## RHOG Macaca fascicularis brain cDNA clone: QorA-10439, similar to human ras homolog gene family, member G (rho G) (RHOG), mRNA, RefSeq: NM_001665.2, Macaca fascicularis

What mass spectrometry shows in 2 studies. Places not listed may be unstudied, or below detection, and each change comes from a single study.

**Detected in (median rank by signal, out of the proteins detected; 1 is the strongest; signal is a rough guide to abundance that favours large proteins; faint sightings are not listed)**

spinal cord: no. 340 of 5200 (1 study)
cerebral cortex: no. 710 of 5300 (1 study)
liver: no. 2500 of 4300 (1 study)